**rad-51, DNA repair protein RAD51 homolog, Caenorhabditis elegans [Q95Q25]**

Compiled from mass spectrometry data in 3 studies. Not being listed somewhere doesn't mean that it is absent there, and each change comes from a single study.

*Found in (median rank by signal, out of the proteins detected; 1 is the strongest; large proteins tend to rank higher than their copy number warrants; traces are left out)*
young adult: #3000 of 5400 (1 study)

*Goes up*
lin-52(n771) mutant vs wild type, both mock-treated — whole L1 larvae of Caenorhabditis elegans — 1.8-fold (n=5)
day 6 vs day 0, wild type — insoluble protein aggregates from Caenorhabditis elegans — 1.8-fold (n=3)